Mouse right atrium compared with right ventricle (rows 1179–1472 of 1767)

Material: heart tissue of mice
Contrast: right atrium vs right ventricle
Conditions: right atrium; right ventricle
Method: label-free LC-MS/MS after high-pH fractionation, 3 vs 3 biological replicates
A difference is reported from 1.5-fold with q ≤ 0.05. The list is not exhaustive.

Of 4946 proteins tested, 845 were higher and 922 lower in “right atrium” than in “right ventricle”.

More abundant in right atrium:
gene,name,fold
Cdc23,CDC23 cell division cycle 23,1.8-fold
Golga3,"golgi autoantigen, golgin subfamily a, 3",1.8-fold
Mcu,"Calcium uniporter protein, mitochondrial",1.8-fold
Cfd,Complement factor D,1.8-fold
Hnrnpf,Heterogeneous nuclear ribonucleoprotein F,1.8-fold
Fhod1,FH1/FH2 domain-containing protein 1,1.8-fold
Apoe,Apolipoprotein E,1.8-fold
Dsc2,Desmocollin-2,1.8-fold
Mup3,major urinary protein 3,1.8-fold
Mgrn1,E3 ubiquitin-protein ligase MGRN1,1.8-fold
Mob1a/Mob1b,MOB kinase activator 1A,1.8-fold
Gsdmd,Gasdermin-D,1.8-fold
Rpn2,Dolichyl-diphosphooligosaccharide--protein glycosyltransferase subunit 2,1.8-fold
Faf2,FAS-associated factor 2,1.8-fold
Nup155,Nuclear pore complex protein Nup155,1.8-fold
Sec24a,Protein transport protein Sec24A,1.8-fold
Acly,ATP citrate lyase,1.8-fold
Gm20547,predicted gene 20547,1.8-fold
Vtn,Vitronectin,1.8-fold
Apoh,Beta-2-glycoprotein 1,1.8-fold
Cotl1,Coactosin-like protein,1.8-fold
Actn1,Alpha-actinin-1,1.8-fold
Proz,Vitamin K-dependent protein Z,1.8-fold
Serping1,Plasma protease C1 inhibitor,1.8-fold
Sfxn1,Sideroflexin-1,1.8-fold
Clta,"clathrin, light polypeptide (Lca)",1.8-fold
Cd2ap,CD2-associated protein,1.8-fold
Copa,Coatomer subunit alpha,1.8-fold
Gnb1,Guanine nucleotide-binding protein G(I)/G(S)/G(T) subunit beta-1,1.8-fold
Man2b2,Epididymis-specific alpha-mannosidase,1.8-fold
Brox,BRO1 domain-containing protein BROX,1.8-fold
Nfia,Nuclear factor 1 A-type,1.8-fold
Kng1,kininogen 1,1.8-fold
L3hypdh,Trans-L-3-hydroxyproline dehydratase,1.8-fold
Fbln2,Fibulin-2,1.8-fold
Ass1,Argininosuccinate synthase,1.8-fold
Gbf1,Golgi-specific brefeldin A-resistance guanine nucleotide exchange factor 1,1.8-fold
Dhx36,ATP-dependent DNA/RNA helicase DHX36,1.7-fold
Tmed4,Transmembrane emp24 domain-containing protein 4,1.7-fold
Pgm5,Phosphoglucomutase-like protein 5,1.7-fold
Tprg1l,Tumor protein p63-regulated gene 1-like protein,1.7-fold
Ankfy1,Rabankyrin-5,1.7-fold
Tor1aip1,Torsin-1A-interacting protein 1,1.7-fold
Prxl2a,Peroxiredoxin-like 2A,1.7-fold
Nup62,Nuclear pore glycoprotein p62,1.7-fold
Gucy1a1,Guanylate cyclase soluble subunit alpha-1,1.7-fold
Ap1g1,"adaptor protein complex AP-1, gamma 1 subunit",1.7-fold
Dkc1,H/ACA ribonucleoprotein complex subunit DKC1,1.7-fold
Cdc16,Cell division cycle protein 16 homolog,1.7-fold
Gmpr2,GMP reductase 2,1.7-fold
Mxra7,Matrix-remodeling-associated protein 7,1.7-fold
Ykt6,Synaptobrevin homolog YKT6,1.7-fold
Cyfip1,Cytoplasmic FMR1-interacting protein 1,1.7-fold
Rcn1,Reticulocalbin-1,1.7-fold
Calm1,calmodulin 1,1.7-fold
Dpysl5,Dihydropyrimidinase-related protein 5,1.7-fold
Prpsap2,Phosphoribosyl pyrophosphate synthase-associated protein 2,1.7-fold
Antxr2,Anthrax toxin receptor 2,1.7-fold
Pgrmc2,Membrane-associated progesterone receptor component 2,1.7-fold
Pafah1b3,Platelet-activating factor acetylhydrolase IB subunit alpha1,1.7-fold
Phgdh,D-3-phosphoglycerate dehydrogenase,1.7-fold
Lum,Lumican,1.7-fold
Bclaf1,Bcl-2-associated transcription factor 1,1.7-fold
Appl2,DCC-interacting protein 13-beta,1.7-fold
Kng2,kininogen 2,1.7-fold
Thoc3,THO complex subunit 3,1.7-fold
Bsdc1,BSD domain-containing protein 1,1.7-fold
Snrnp200,U5 small nuclear ribonucleoprotein 200 kDa helicase,1.7-fold
Scarb2,Lysosome membrane protein 2,1.7-fold
Hnrnpr,heterogeneous nuclear ribonucleoprotein R,1.7-fold
Rpe,Ribulose-phosphate 3-epimerase,1.7-fold
Mup14,major urinary protein 14,1.7-fold
Fkbp2,Peptidyl-prolyl cis-trans isomerase FKBP2,1.7-fold
Arfgap1,ADP-ribosylation factor GTPase-activating protein 1,1.7-fold
Phactr4,Phosphatase and actin regulator 4,1.7-fold
Stk4,Serine/threonine-protein kinase 4,1.7-fold
Zc3h15,Zinc finger CCCH domain-containing protein 15,1.7-fold
Dock1,Dedicator of cytokinesis protein 1,1.7-fold
Eftud2,elongation factor Tu GTP binding domain containing 2,1.7-fold
Rprd1b,Regulation of nuclear pre-mRNA domain-containing protein 1B,1.7-fold
Dnajb6,DnaJ homolog subfamily B member 6,1.7-fold
Pdia4,protein disulfide isomerase associated 4,1.7-fold
Ppp1r13l,RelA-associated inhibitor,1.7-fold
Cltc,Clathrin heavy chain 1,1.7-fold
Mtus2,Microtubule-associated tumor suppressor candidate 2 homolog,1.7-fold
Tmem214,transmembrane protein 214,1.7-fold
S100a10,Protein S100-A10,1.7-fold
Trappc3,Trafficking protein particle complex subunit 3,1.7-fold
Plg,Plasminogen,1.7-fold
Lmna,Prelamin-A/C,1.7-fold
Drap1,Dr1-associated corepressor,1.7-fold
Mms19,MMS19 nucleotide excision repair protein homolog,1.7-fold
Snap23,synaptosomal-associated protein 23,1.7-fold
Pcyox1,Prenylcysteine oxidase 1,1.7-fold
Ptms,Parathymosin,1.7-fold
Dusp3,Dual specificity protein phosphatase 3,1.7-fold
Ppp6r1,Serine/threonine-protein phosphatase 6 regulatory subunit 1,1.7-fold
Arl6ip5,PRA1 family protein 3,1.7-fold
Lxn,Latexin,1.7-fold
Stt3b,"STT3, subunit of the oligosaccharyltransferase complex, homolog B (S. cerevisiae)",1.7-fold
Gc,Vitamin D-binding protein,1.7-fold
Sptan1,"spectrin alpha, non-erythrocytic 1",1.7-fold
Eno2,Gamma-enolase,1.7-fold
Flii,Protein flightless-1 homolog,1.7-fold
Hs1bp3,HCLS1-binding protein 3,1.7-fold
Hectd3,E3 ubiquitin-protein ligase HECTD3,1.7-fold
Ptges3,Prostaglandin E synthase 3,1.7-fold
Eps15,Epidermal growth factor receptor substrate 15,1.7-fold
Pbxip1,Pre-B-cell leukemia transcription factor-interacting protein 1,1.7-fold
Sart3,"Spliceosome associated factor 3, U4/U6 recycling protein",1.7-fold
Ncstn,Nicastrin,1.7-fold
Uso1,General vesicular transport factor p115,1.7-fold
Pck2,phosphoenolpyruvate carboxykinase 2 (mitochondrial),1.7-fold
Ufsp2,Ufm1-specific protease 2,1.7-fold
Nbas,neuroblastoma amplified sequence,1.7-fold
Fga,Fibrinogen alpha chain,1.7-fold
Tnxb,tenascin XB,1.7-fold
Rap1b,Ras-related protein Rap-1b,1.7-fold
Vps35l,VPS35 endosomal protein-sorting factor-like,1.7-fold
Gaa,Lysosomal alpha-glucosidase,1.7-fold
Add3,Gamma-adducin,1.7-fold
Itih2,Inter-alpha-trypsin inhibitor heavy chain H2,1.7-fold
Cul4b,Cullin-4B,1.7-fold
Mcfd2,Multiple coagulation factor deficiency protein 2 homolog,1.7-fold
Rasa1,RAS p21 protein activator 1,1.7-fold
Safb,Scaffold attachment factor B1,1.7-fold
Ppfibp1,Liprin-beta-1,1.7-fold
Snrpa1,U2 small nuclear ribonucleoprotein A',1.6-fold
Cmya5,cardiomyopathy associated 5,1.6-fold
Set,Protein SET,1.6-fold
Sptbn1,"Spectrin beta chain, non-erythrocytic 1",1.6-fold
Odr4,Protein odr-4 homolog,1.6-fold
Ddah2,Putative hydrolase DDAH2,1.6-fold
Supt4h1a,Transcription elongation factor SPT4-A,1.6-fold
Scamp1,Secretory carrier-associated membrane protein 1,1.6-fold
Myof,Myoferlin,1.6-fold
Golga2,Golgin subfamily A member 2,1.6-fold
Tnpo1,Transportin-1,1.6-fold
Akap6,A kinase (PRKA) anchor protein 6,1.6-fold
Parva,Alpha-parvin,1.6-fold
Tra2b,Transformer-2 protein homolog beta,1.6-fold
Tpd52,tumor protein D52,1.6-fold
Trip11,thyroid hormone receptor interactor 11,1.6-fold
Gne,glucosamine (UDP-N-acetyl)-2-epimerase/N-acetylmannosamine kinase,1.6-fold
Eml2,Echinoderm microtubule-associated protein-like 2,1.6-fold
Trappc13,Trafficking protein particle complex subunit 13,1.6-fold
Twsg1,Twisted gastrulation protein homolog 1,1.6-fold

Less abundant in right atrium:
gene,protein,fold
Chchd4,Mitochondrial intermembrane space import and assembly protein 40,2-fold
Nrap,Nebulin-related-anchoring protein,2-fold
Adprhl1,Inactive ADP-ribosyltransferase ARH2,2-fold
Fahd2a,"Oxaloacetate tautomerase Fahd2a, mitochondrial",2-fold
Smyd1,Histone-lysine N-methyltransferase Smyd1,2-fold
Dbi,diazepam binding inhibitor,2-fold
Glrx2,"Glutaredoxin-2, mitochondrial",2-fold
Mrps16,Small ribosomal subunit protein bS16m,2-fold
Mdh2,"Malate dehydrogenase, mitochondrial",2-fold
Ndufa6,NADH dehydrogenase [ubiquinone] 1 alpha subcomplex subunit 6,2-fold
Limd1,LIM domain-containing protein 1,2-fold
Timm10,Mitochondrial import inner membrane translocase subunit Tim10,2-fold
Opa1,"Dynamin-like GTPase OPA1, mitochondrial",2-fold
Ssbp1,"Single-stranded DNA-binding protein, mitochondrial",2-fold
Btf3,Transcription factor BTF3,2-fold
Nfu1,NFU1 iron-sulfur cluster scaffold homolog (S. cerevisiae),2-fold
Fastkd2,"FAST kinase domain-containing protein 2, mitochondrial",1.9-fold
Tst,Thiosulfate sulfurtransferase,1.9-fold
Nudt9,"ADP-ribose pyrophosphatase, mitochondrial",1.9-fold
Pars2,prolyl-tRNA synthetase (mitochondrial)(putative),1.9-fold
Mrps9,Small ribosomal subunit protein uS9m,1.9-fold
Eif4e3,Eukaryotic translation initiation factor 4E type 3,1.9-fold
Rhot2,Mitochondrial Rho GTPase 2,1.9-fold
Rxrg/Rxra,Retinoic acid receptor RXR-gamma,1.9-fold
Gstk1,Glutathione S-transferase kappa 1,1.9-fold
Selenot,Thioredoxin reductase-like selenoprotein T,1.9-fold
Wfs1,Wolframin,1.9-fold
Aars2,"Alanine--tRNA ligase, mitochondrial",1.9-fold
Sod1,Superoxide dismutase [Cu-Zn],1.9-fold
Pdf,"Peptide deformylase, mitochondrial",1.9-fold
Phldb1,Pleckstrin homology-like domain family B member 1,1.9-fold
Slc25a12,"Electrogenic aspartate/glutamate antiporter SLC25A12, mitochondrial",1.9-fold
Mrps11,mitochondrial ribosomal protein S11,1.9-fold
Lpl,Lipoprotein lipase,1.9-fold
Rapgef2,Rap guanine nucleotide exchange factor (GEF) 2,1.9-fold
Gng5,Guanine nucleotide-binding protein G(I)/G(S)/G(O) subunit gamma-5,1.9-fold
Kpna2,Importin subunit alpha-1,1.9-fold
Guf1,"Translation factor Guf1, mitochondrial",1.9-fold
Asrgl1,Isoaspartyl peptidase/L-asparaginase,1.9-fold
Qdpr,Dihydropteridine reductase,1.9-fold
Rmdn1,Regulator of microtubule dynamics protein 1,1.9-fold
Pnpt1,"Polyribonucleotide nucleotidyltransferase 1, mitochondrial",1.9-fold
Gja1,Gap junction alpha-1 protein,1.9-fold
Mterf2,"Transcription termination factor 2, mitochondrial",1.9-fold
Trak1,Trafficking kinesin-binding protein 1,1.9-fold
Rars2,"Probable arginine--tRNA ligase, mitochondrial",1.9-fold
Mrpl28,Large ribosomal subunit protein bL28m,1.9-fold
Chmp2b,Charged multivesicular body protein 2b,1.9-fold
Timm8b,Mitochondrial import inner membrane translocase subunit Tim8 B,1.9-fold
Klhl41,Kelch-like protein 41,1.9-fold
Tmem141,Transmembrane protein 141,1.9-fold
Prdx5,"Peroxiredoxin-5, mitochondrial",1.9-fold
Ciapin1,Anamorsin,1.9-fold
Mdp1,Magnesium-dependent phosphatase 1,1.9-fold
Nt5dc3,5'-nucleotidase domain-containing protein 3,1.9-fold
Fgf1,Fibroblast growth factor 1,1.9-fold
Sema4b,Semaphorin-4B,1.9-fold
Hccs,Holocytochrome c-type synthase,1.9-fold
Jph1,Junctophilin-1,1.9-fold
Il16,Pro-interleukin-16,1.9-fold
Rpl27,Large ribosomal subunit protein eL27,1.9-fold
Rps7,Small ribosomal subunit protein eS7,1.9-fold
Larp4,"La ribonucleoprotein domain family, member 4",1.9-fold
Mrps28,Small ribosomal subunit protein bS1m,1.9-fold
Ppcdc,Phosphopantothenoylcysteine decarboxylase,1.9-fold
Mtfr1l,Mitochondrial fission regulator 1-like,1.9-fold
Mrpl11,Large ribosomal subunit protein uL11m,1.9-fold
Rnf7,RING-box protein 2,1.9-fold
Mpi,Mannose-6-phosphate isomerase,1.9-fold
Clybl,"Citramalyl-CoA lyase, mitochondrial",1.9-fold
Grsf1,G-rich sequence factor 1,1.9-fold
Iigp1,Interferon-inducible GTPase 1,1.9-fold
Pmpcb,Mitochondrial-processing peptidase subunit beta,1.9-fold
Ndufaf1,"NADH dehydrogenase (ubiquinone) 1 alpha subcomplex, assembly factor 1",1.9-fold
Vdac3-ps1,"voltage-dependent anion channel 3, pseudogene 1",1.9-fold
Tmsb4x,Thymosin beta-4,1.9-fold
Rpl18,ribosomal protein L18,1.9-fold
Mrps22,Small ribosomal subunit protein mS22,1.9-fold
Cpt1b,"Carnitine O-palmitoyltransferase 1, muscle isoform",1.9-fold
Akr1b1,Aldo-keto reductase family 1 member B1,1.9-fold
Lclat1,Lysocardiolipin acyltransferase 1,1.9-fold
Mief1,Mitochondrial dynamics protein MID51,1.9-fold
Mycbp,c-Myc-binding protein,1.8-fold
Osbpl1a,Oxysterol-binding protein-related protein 1,1.8-fold
Suclg2,"Succinate--CoA ligase [GDP-forming] subunit beta, mitochondrial",1.8-fold
Mcf2l,mcf.2 transforming sequence-like,1.8-fold
Serac1,Protein SERAC1,1.8-fold
Mmab,Corrinoid adenosyltransferase MMAB,1.8-fold
Mt2,Metallothionein-2,1.8-fold
ENSMUSG00000025102,UPF0235 protein C15orf40 homolog,1.8-fold
Hmgb3,High mobility group protein B3,1.8-fold
Tuba8,Tubulin alpha-8 chain,1.8-fold
Apip,Methylthioribulose-1-phosphate dehydratase,1.8-fold
Fhod3,FH1/FH2 domain-containing protein 3,1.8-fold
Pebp1,Phosphatidylethanolamine-binding protein 1,1.8-fold
Rpl37a,Large ribosomal subunit protein eL43,1.8-fold
Cav3,Caveolin-3,1.8-fold
Mrpl38,Large ribosomal subunit protein mL38,1.8-fold
Mrpl10,Large ribosomal subunit protein uL10m,1.8-fold
Rpl18a,Large ribosomal subunit protein eL20,1.8-fold
Idh1,Isocitrate dehydrogenase [NADP] cytoplasmic,1.8-fold
Supv3l1,"ATP-dependent RNA helicase SUPV3L1, mitochondrial",1.8-fold
Bsg,Basigin,1.8-fold
Dtymk,Thymidylate kinase,1.8-fold
Mrpl30,Large ribosomal subunit protein uL30m,1.8-fold
Mylk,"myosin, light polypeptide kinase",1.8-fold
Chid1,chitinase domain containing 1,1.8-fold
Trap1,"Heat shock protein 75 kDa, mitochondrial",1.8-fold
Ndufa13,NADH dehydrogenase [ubiquinone] 1 alpha subcomplex subunit 13,1.8-fold
Mrpl9,Large ribosomal subunit protein bL9m,1.8-fold
Mgll,Monoglyceride lipase,1.8-fold
Atp5mk,"ATP synthase F(0) complex subunit k, mitochondrial",1.8-fold
Abcf2,ATP-binding cassette sub-family F member 2,1.8-fold
Efr3a,Protein EFR3 homolog A,1.8-fold
Acot7,Cytosolic acyl coenzyme A thioester hydrolase,1.8-fold
Mrps7,Small ribosomal subunit protein uS7m,1.8-fold
Pnkd,Probable thioesterase PNKD,1.8-fold
Gk,Glycerol kinase,1.8-fold
Mrpl43,mitochondrial ribosomal protein L43,1.8-fold
Nme2,Nucleoside diphosphate kinase B,1.8-fold
Naprt,Nicotinate phosphoribosyltransferase,1.8-fold
Nadk2,"NAD kinase 2, mitochondrial",1.8-fold
Heatr3,HEAT repeat-containing protein 3,1.8-fold
Pm20d2,Xaa-Arg dipeptidase,1.8-fold
Phpt1,14 kDa phosphohistidine phosphatase,1.8-fold
Atpaf1,ATP synthase mitochondrial F1 complex assembly factor 1,1.8-fold
Rtn2,Reticulon-2,1.8-fold
Gmpr,GMP reductase 1,1.8-fold
Nebl,Nebulette,1.8-fold
Suox,"Sulfite oxidase, mitochondrial",1.8-fold
Coa3,"Cytochrome c oxidase assembly factor 3 homolog, mitochondrial",1.8-fold
Lyrm4,LYR motif-containing protein 4,1.8-fold
Mrps31,Small ribosomal subunit protein mS31,1.8-fold
Thy1,Thy-1 membrane glycoprotein,1.8-fold
Cdc34,Ubiquitin-conjugating enzyme E2 R1,1.8-fold
Mrpl48,mitochondrial ribosomal protein L48,1.8-fold
Rps4x,Small ribosomal subunit protein eS4,1.8-fold
Slc27a1,Long-chain fatty acid transport protein 1,1.8-fold
Oxld1,Oxidoreductase-like domain-containing protein 1,1.8-fold
Mb,Myoglobin,1.8-fold
Dglucy,"D-glutamate cyclase, mitochondrial",1.8-fold
Mmut,"Methylmalonyl-CoA mutase, mitochondrial",1.8-fold
Atp1b1,Sodium/potassium-transporting ATPase subunit beta-1,1.8-fold
Park7,Parkinson disease protein 7 homolog,1.8-fold
Acad8,"acyl-Coenzyme A dehydrogenase family, member 8",1.8-fold
Pgam2,Phosphoglycerate mutase 2,1.8-fold
Crip2,Cysteine-rich protein 2,1.8-fold